== Albfm1 Albumin superfamily member 1 in Rattus norvegicus [F7FAY5] ==

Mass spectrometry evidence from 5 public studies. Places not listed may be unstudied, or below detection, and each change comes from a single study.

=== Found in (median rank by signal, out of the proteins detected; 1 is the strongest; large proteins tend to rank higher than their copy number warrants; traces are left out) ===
- blood plasma	rank 190 of 670 (2 studies, 140 to 230)
- urine	rank 410 of 1900 (1 study)
- bronchoalveolar lavage fluid	rank 680 of 1100 (1 study)

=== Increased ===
- lung tissue of rats; 6 h after oleic acid vs before treatment: 3.2x (n=3)